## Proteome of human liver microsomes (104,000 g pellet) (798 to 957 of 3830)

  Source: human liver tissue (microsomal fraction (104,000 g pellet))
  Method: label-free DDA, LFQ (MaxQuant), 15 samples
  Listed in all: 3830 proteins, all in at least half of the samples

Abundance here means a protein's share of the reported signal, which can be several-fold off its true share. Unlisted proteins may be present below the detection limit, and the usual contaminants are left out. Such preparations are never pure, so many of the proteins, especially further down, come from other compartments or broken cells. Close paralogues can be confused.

| rank | gene | protein name | abundance (%) | detected in | annotated in |
| --- | --- | --- | --- | --- | --- |
| 798 | TMED4 | Transmembrane emp24 domain-containing protein 4 | 0.019 | 15/15 | endoplasmic reticulum |
| 799 | BSG | Basigin | 0.019 | 15/15 | melanosome and cell membrane |
| 800 | NME2 | Nucleoside diphosphate kinase B | 0.019 | 15/15 | cytoplasm and cell projection |
| 801 | GHDC | GH3 domain-containing protein | 0.019 | 15/15 | endoplasmic reticulum and nucleus |
| 802 | SDHC | Succinate dehydrogenase cytochrome b560 subunit, mitochondrial | 0.019 | 15/15 | mitochondrion |
| 803 | RAB10 | Ras-related protein Rab-10 | 0.019 | 15/15 | cytoplasmic vesicle membrane and Golgi |
| 804 | EEF1B2 | Elongation factor 1-beta | 0.019 | 15/15 |  |
| 805 | PSMB5 | Proteasome subunit beta type-5 | 0.019 | 15/15 | cytoplasm and nucleus |
| 806 | PICALM | Phosphatidylinositol-binding clathrin assembly protein | 0.019 | 15/15 | cell membrane and membrane |
| 807 | MDH1 | Malate dehydrogenase, cytoplasmic | 0.019 | 15/15 | cytoplasm and cytosol |
| 808 | UBXN4 | UBX domain-containing protein 4 | 0.019 | 15/15 | endoplasmic reticulum and nucleus |
| 809 | GALK1 | Galactokinase | 0.019 | 15/15 |  |
| 810 | AKR1C4 | Aldo-keto reductase family 1 member C4 | 0.019 | 15/15 | cytoplasm and cytosol |
| 811 | DPM1 | Dolichol-phosphate mannosyltransferase subunit 1 | 0.019 | 15/15 | endoplasmic reticulum |
| 812 | WDR1 | WD repeat-containing protein 1 | 0.019 | 15/15 | cytoplasm and cytoskeleton |
| 813 | CNP | 2',3'-cyclic-nucleotide 3'-phosphodiesterase | 0.019 | 15/15 | membrane and melanosome |
| 814 | RAB5C | Ras-related protein Rab-5C | 0.019 | 15/15 | cell membrane and early endosome membrane |
| 815 | ALDH9A1 | 4-trimethylaminobutyraldehyde dehydrogenase | 0.019 | 15/15 | cytoplasm and cytosol |
| 816 | MANF | Mesencephalic astrocyte-derived neurotrophic factor | 0.019 | 15/15 | secreted and endoplasmic reticulum |
| 817 | SYNCRIP | Heterogeneous nuclear ribonucleoprotein Q | 0.019 | 15/15 | cytoplasm and microsome |
| 818 | DDX17 | Probable ATP-dependent RNA helicase DDX17 | 0.019 | 15/15 | nucleus and nucleolus |
| 819 | RAC1/RAC3 | Ras-related C3 botulinum toxin substrate 1 | 0.019 | 15/15 | cell membrane and melanosome |
| 820 | CAVIN1 | Caveolae-associated protein 1 | 0.019 | 15/15 | membrane and caveola |
| 821 | EML4 | Echinoderm microtubule-associated protein-like 4 | 0.019 | 15/15 | cytoplasm and cytoskeleton |
| 822 | PCBP1 | Poly(rC)-binding protein 1 | 0.019 | 15/15 | nucleus and cytoplasm |
| 823 | SLC22A1 | Solute carrier family 22 member 1 | 0.019 | 15/15 | basolateral cell membrane and apical cell membrane |
| 824 | TM7SF2 | Delta(14)-sterol reductase TM7SF2 | 0.019 | 15/15 | microsome membrane and endoplasmic reticulum |
| 825 | CTSZ | Cathepsin Z | 0.018 | 15/15 | lysosome |
| 826 | ST6GAL1 | Beta-galactoside alpha-2,6-sialyltransferase 1 | 0.018 | 15/15 | Golgi and secreted |
| 827 | NDRG2 | Protein NDRG2 | 0.018 | 15/15 | cytoplasm and perinuclear region |
| 828 | IGF2R | Cation-independent mannose-6-phosphate receptor | 0.018 | 15/15 | Golgi and endosome membrane |
| 829 | DDRGK1 | DDRGK domain-containing protein 1 | 0.018 | 15/15 | endoplasmic reticulum |
| 830 | IVD | Isovaleryl-CoA dehydrogenase, mitochondrial | 0.018 | 15/15 | mitochondrion |
| 831 | PBLD | Phenazine biosynthesis-like domain-containing protein | 0.018 | 15/15 |  |
| 832 | BAAT | Bile acid-CoA:amino acid N-acyltransferase | 0.018 | 15/15 | cytoplasm and cytosol |
| 833 | TRIM4 | E3 ubiquitin-protein ligase TRIM4 | 0.018 | 11/15 | cytoplasm |
| 834 | EIF2S1 | Eukaryotic translation initiation factor 2 subunit 1 | 0.018 | 15/15 | cytoplasm and stress granule |
| 835 | NAT8 | N-acetyltransferase 8 | 0.018 | 15/15 | endoplasmic reticulum |
| 836 | ATP5MF | ATP synthase F(0) complex subunit f, mitochondrial | 0.018 | 15/15 | mitochondrion |
| 837 | UQCRQ | Cytochrome b-c1 complex subunit 8 | 0.018 | 15/15 | mitochondrion |
| 838 | ALDH1B1 | Aldehyde dehydrogenase X, mitochondrial | 0.018 | 15/15 | mitochondrion |
| 839 | NDUFA10 | NADH dehydrogenase [ubiquinone] 1 alpha subcomplex subunit 10, mitochondrial | 0.018 | 15/15 | mitochondrion |
| 840 | HLA-C | HLA class I histocompatibility antigen, C alpha chain | 0.018 | 15/15 | cell membrane and endoplasmic reticulum |
| 841 | FARSB | Phenylalanine--tRNA ligase beta subunit | 0.018 | 15/15 | cytoplasm |
| 842 | PCCB | Propionyl-CoA carboxylase beta chain, mitochondrial | 0.018 | 15/15 | mitochondrion |
| 843 | DPP4 | Dipeptidyl peptidase 4 | 0.018 | 15/15 | secreted and cell membrane |
| 844 | CTNND1 | Catenin delta-1 | 0.018 | 15/15 | cell junction and adherens junction |
| 845 | SAR1A | Small COPII coat GTPase SAR1A | 0.018 | 15/15 | endoplasmic reticulum and Golgi |
| 846 | ALG2 | Alpha-1,3/1,6-mannosyltransferase ALG2 | 0.018 | 15/15 | endoplasmic reticulum |
| 847 | RMDN2 | Regulator of microtubule dynamics protein 2 | 0.018 | 15/15 | membrane and cytoplasm |
| 848 | CYFIP1 | Cytoplasmic FMR1-interacting protein 1 | 0.018 | 15/15 | cytoplasm and perinuclear region |
| 849 | SEC16B | Protein transport protein Sec16B | 0.017 | 12/15 | endoplasmic reticulum and Golgi |
| 850 | ARPC2 | Actin-related protein 2/3 complex subunit 2 | 0.017 | 15/15 | cytoplasm and cytoskeleton |
| 851 | ATP5PF | ATP synthase peripheral stalk subunit F6, mitochondrial | 0.017 | 15/15 | mitochondrion |
| 852 | CTNNB1 | Catenin beta-1 | 0.017 | 15/15 | cytoplasm and nucleus |
| 853 | LAMP2 | Lysosome-associated membrane glycoprotein 2 | 0.017 | 15/15 | lysosome and endosome membrane |
| 854 | SCFD1 | Sec1 family domain-containing protein 1 | 0.017 | 15/15 | cytoplasm and endoplasmic reticulum |
| 855 | OCIAD1 | OCIA domain-containing protein 1 | 0.017 | 15/15 | endosome |
| 856 | TOR1AIP2 | Torsin-1A-interacting protein 2 | 0.017 | 15/15 | endoplasmic reticulum and nucleus |
| 857 | RPL38 | Large ribosomal subunit protein eL38 | 0.017 | 15/15 | cytoplasm |
| 858 | UROC1 | Urocanate hydratase | 0.017 | 15/15 |  |
| 859 | LYZ | Lysozyme C | 0.017 | 15/15 | secreted |
| 860 | TBL2 | Transducin beta-like protein 2 | 0.017 | 15/15 |  |
| 861 | CLEC4G | C-type lectin domain family 4 member G | 0.017 | 15/15 | cell membrane |
| 862 | MAN2A1 | Alpha-mannosidase 2 | 0.017 | 15/15 | Golgi |
| 863 | HAAO | 3-hydroxyanthranilate 3,4-dioxygenase | 0.017 | 15/15 | cytoplasm and cytosol |
| 864 | EIF3M | Eukaryotic translation initiation factor 3 subunit M | 0.017 | 15/15 | cytoplasm |
| 865 | PCCA | Propionyl-CoA carboxylase alpha chain, mitochondrial | 0.017 | 15/15 | mitochondrion |
| 866 | NACA | Nascent polypeptide-associated complex subunit alpha | 0.017 | 15/15 | cytoplasm and nucleus |
| 867 | YWHAB | 14-3-3 protein beta/alpha | 0.017 | 15/15 | cytoplasm and melanosome |
| 868 | OPA1 | Dynamin-like GTPase OPA1, mitochondrial | 0.017 | 15/15 | mitochondrion |
| 869 | GGH | Gamma-glutamyl hydrolase | 0.017 | 15/15 | secreted and extracellular space |
| 870 | PSMB7 | Proteasome subunit beta type-7 | 0.017 | 15/15 | cytoplasm and nucleus |
| 871 | PSMD7 | 26S proteasome non-ATPase regulatory subunit 7 | 0.017 | 15/15 |  |
| 872 | NNMT | Nicotinamide N-methyltransferase | 0.017 | 15/15 | cytoplasm |
| 873 | BGN | Biglycan | 0.017 | 15/15 | secreted and extracellular space |
| 874 | CYBB | NADPH oxidase 2 | 0.017 | 15/15 | cell membrane |
| 875 | ALG5 | Dolichyl-phosphate beta-glucosyltransferase | 0.017 | 15/15 | endoplasmic reticulum |
| 876 | RPL3L | Ribosomal protein uL3-like | 0.016 | 15/15 |  |
| 877 | FLOT2 | Flotillin-2 | 0.016 | 15/15 | cell membrane and membrane |
| 878 | EPB42 | Protein 4.2 | 0.016 | 15/15 | cell membrane and cytoplasm |
| 879 | NADK2 | NAD kinase 2, mitochondrial | 0.016 | 15/15 | mitochondrion |
| 880 | GPD1 | Glycerol-3-phosphate dehydrogenase [NAD(+)], cytoplasmic | 0.016 | 15/15 | cytoplasm |
| 881 | SLC27A3 | Long-chain fatty acid transport protein 3 | 0.016 | 15/15 | mitochondrion |
| 882 | IARS1 | Isoleucine--tRNA ligase, cytoplasmic | 0.016 | 15/15 | cytoplasm and cytosol |
| 883 | DDB1 | DNA damage-binding protein 1 | 0.016 | 15/15 | cytoplasm and nucleus |
| 884 | RMDN3 | Regulator of microtubule dynamics protein 3 | 0.016 | 15/15 | mitochondrion and cytoplasm |
| 885 | PRKAA1 | 5'-AMP-activated protein kinase catalytic subunit alpha-1 | 0.016 | 15/15 | cytoplasm and nucleus |
| 886 | TPM3 | Tropomyosin alpha-3 chain | 0.016 | 15/15 | cytoplasm and cytoskeleton |
| 887 | SNX2 | Sorting nexin-2 | 0.016 | 15/15 | early endosome membrane and cell projection |
| 888 | PHKB | Phosphorylase b kinase regulatory subunit beta | 0.016 | 15/15 | cell membrane |
| 889 | MT-CO3 | Cytochrome c oxidase subunit 3 | 0.016 | 15/15 | mitochondrion |
| 890 | EPB41 | Protein 4.1 | 0.016 | 15/15 | cytoplasm and cytoskeleton |
| 891 | NDUFS7 | NADH dehydrogenase [ubiquinone] iron-sulfur protein 7, mitochondrial | 0.016 | 15/15 | mitochondrion |
| 892 | AGPAT3 | 1-acyl-sn-glycerol-3-phosphate acyltransferase gamma | 0.016 | 15/15 | endoplasmic reticulum and nucleus |
| 893 | EIF3D | Eukaryotic translation initiation factor 3 subunit D | 0.016 | 15/15 | cytoplasm |
| 894 | ANXA1 | Annexin A1 | 0.016 | 15/15 | nucleus and cytoplasm |
| 895 | STAB1 | Stabilin-1 | 0.016 | 15/15 | membrane |
| 896 | GBE1 | 1,4-alpha-glucan-branching enzyme | 0.016 | 15/15 |  |
| 897 | HLA-DRA | HLA class II histocompatibility antigen, DR alpha chain | 0.016 | 15/15 | cell membrane and endoplasmic reticulum |
| 898 | GYS1 | Glycogen [starch] synthase, muscle | 0.016 | 15/15 |  |
| 899 | CDC42 | Cell division control protein 42 homolog | 0.016 | 15/15 | cell membrane and cytoplasm |
| 900 | RTN1 | Reticulon-1 | 0.016 | 15/15 | endoplasmic reticulum and Golgi |
| 901 | ACO2 | Aconitate hydratase, mitochondrial | 0.016 | 15/15 | mitochondrion |
| 902 | PTGFRN | Prostaglandin F2 receptor negative regulator | 0.016 | 15/15 | endoplasmic reticulum and Golgi |
| 903 | PDHB | Pyruvate dehydrogenase E1 component subunit beta, mitochondrial | 0.016 | 15/15 | mitochondrion |
| 904 | EI24 | Etoposide-induced protein 2.4 homolog | 0.016 | 15/15 | nucleus and cytoplasm |
| 905 | ENPP1 | Ectonucleotide pyrophosphatase/phosphodiesterase family member 1 | 0.016 | 15/15 | cell membrane and basolateral cell membrane |
| 906 | DNAJC3 | DnaJ homolog subfamily C member 3 | 0.016 | 15/15 | endoplasmic reticulum |
| 907 | TMEM33 | Transmembrane protein 33 | 0.016 | 15/15 | endoplasmic reticulum and melanosome |
| 908 | DDX3X | ATP-dependent RNA helicase DDX3X | 0.016 | 15/15 | cell membrane and nucleus |
| 909 | EHD1 | EH domain-containing protein 1 | 0.016 | 15/15 | recycling endosome membrane and early endosome membrane |
| 910 | ACAT2 | Acetyl-CoA acetyltransferase, cytosolic | 0.016 | 15/15 | cytoplasm and cytosol |
| 911 | MYL6 | Myosin light polypeptide 6 | 0.016 | 15/15 |  |
| 912 | COL14A1 | Collagen alpha-1(XIV) chain | 0.016 | 15/15 | secreted and extracellular space |
| 913 | EIF3J | Eukaryotic translation initiation factor 3 subunit J | 0.016 | 15/15 | cytoplasm |
| 914 | CYP7B1 | Cytochrome P450 7B1 | 0.016 | 15/15 | endoplasmic reticulum and microsome membrane |
| 915 | LGALS1 | Galectin-1 | 0.015 | 15/15 | secreted and extracellular space |
| 916 | TMBIM6 | Bax inhibitor 1 | 0.015 | 15/15 | endoplasmic reticulum |
| 917 | AZGP1 | Zinc-alpha-2-glycoprotein | 0.015 | 15/15 | secreted |
| 918 | BCKDHA | 2-oxoisovalerate dehydrogenase subunit alpha, mitochondrial | 0.015 | 15/15 | mitochondrion |
| 919 | PPP2R1A | Serine/threonine-protein phosphatase 2A 65 kDa regulatory subunit A alpha isoform | 0.015 | 15/15 | cytoplasm and nucleus |
| 920 | PSMD12 | 26S proteasome non-ATPase regulatory subunit 12 | 0.015 | 15/15 |  |
| 921 | POFUT1 | GDP-fucose protein O-fucosyltransferase 1 | 0.015 | 15/15 | endoplasmic reticulum |
| 922 | DEFA3/DEFA1 | Neutrophil defensin 3 | 0.015 | 15/15 | secreted |
| 923 | SLC38A3 | Sodium-coupled neutral amino acid transporter 3 | 0.015 | 15/15 | cell membrane and basolateral cell membrane |
| 924 | HTATIP2 | Protein HTATIP2 | 0.015 | 15/15 | cytoplasm |
| 925 | QDPR | Dihydropteridine reductase | 0.015 | 15/15 |  |
| 926 | VAC14 | Protein VAC14 homolog | 0.015 | 15/15 | endosome membrane and microsome membrane |
| 927 | EIF4A1 | Eukaryotic initiation factor 4A-I | 0.015 | 15/15 | cytoplasm and perinuclear region |
| 928 | SLC25A4 | ADP/ATP translocase 1 | 0.015 | 15/15 | mitochondrion and membrane |
| 929 | DDX39B | Spliceosome RNA helicase DDX39B | 0.015 | 15/15 | nucleus and cytoplasm |
| 930 | HSD17B10 | 3-hydroxyacyl-CoA dehydrogenase type-2 | 0.015 | 15/15 | mitochondrion |
| 931 | COPE | Coatomer subunit epsilon | 0.015 | 15/15 | cytoplasm and Golgi |
| 932 | BTF3 | Transcription factor BTF3 | 0.015 | 15/15 | cytoplasm and nucleus |
| 933 | VCL | Vinculin | 0.015 | 15/15 | cell membrane and cell junction |
| 934 | HNRNPD | Heterogeneous nuclear ribonucleoprotein D0 | 0.015 | 15/15 | nucleus and cytoplasm |
| 935 | LONP1 | Lon protease homolog, mitochondrial | 0.015 | 15/15 | mitochondrion |
| 936 | DHX9 | ATP-dependent RNA helicase A | 0.015 | 15/15 | nucleus and nucleoplasm |
| 937 | NCKAP1 | Nck-associated protein 1 | 0.015 | 15/15 | cell membrane and cell projection |
| 938 | HAO2 | 2-Hydroxyacid oxidase 2 | 0.015 | 15/15 | peroxisome |
| 939 | ACSM3 | Acyl-coenzyme A synthetase ACSM3, mitochondrial | 0.015 | 15/15 | mitochondrion |
| 940 | RAB18 | Ras-related protein Rab-18 | 0.015 | 15/15 | endoplasmic reticulum and Golgi |
| 941 | PSMC1 | 26S proteasome regulatory subunit 4 | 0.015 | 15/15 | cytoplasm and nucleus |
| 942 | PRKAR2A | cAMP-dependent protein kinase type II-alpha regulatory subunit | 0.015 | 15/15 | cytoplasm and cell membrane |
| 943 | ATP5F1E/ATP5F1EP2 | ATP synthase F(1) complex subunit epsilon, mitochondrial | 0.015 | 15/15 | mitochondrion |
| 944 | FECH | Ferrochelatase, mitochondrial | 0.015 | 15/15 | mitochondrion |
| 945 | ACOT1 | Acyl-coenzyme A thioesterase 1 | 0.015 | 15/15 | cytoplasm and cytosol |
| 946 | CAV1 | Caveolin-1 | 0.015 | 15/15 | Golgi and cell membrane |
| 947 | FAF2 | FAS-associated factor 2 | 0.015 | 15/15 | cytoplasm and lipid droplet |
| 948 | TMCO1 | Calcium load-activated calcium channel | 0.015 | 15/15 | endoplasmic reticulum and Golgi |
| 949 | PSMB8 | Proteasome subunit beta type-8 | 0.015 | 15/15 | cytoplasm and nucleus |
| 950 | PLS3 | Plastin-3 | 0.015 | 15/15 | cytoplasm |
| 951 | PNPLA6 | Patatin-like phospholipase domain-containing protein 6 | 0.015 | 15/15 | endoplasmic reticulum |
| 952 | UBR4 | E3 ubiquitin-protein ligase UBR4 | 0.015 | 15/15 | cytoplasm and cytoskeleton |
| 953 | SEPTIN2 | Septin-2 | 0.015 | 15/15 | cytoplasm and cytoskeleton |
| 954 | UBA1 | Ubiquitin-like modifier-activating enzyme 1 | 0.015 | 15/15 | cytoplasm and mitochondrion |
| 955 | PHKA2 | Phosphorylase b kinase regulatory subunit alpha, liver isoform | 0.015 | 15/15 | cell membrane |
| 956 | SEC24B | Protein transport protein Sec24B | 0.015 | 15/15 | cytoplasmic vesicle and copii-coated vesicle membrane |
| 957 | ATP6V1A | V-type proton ATPase catalytic subunit A | 0.015 | 15/15 | cytoplasm and cytosol |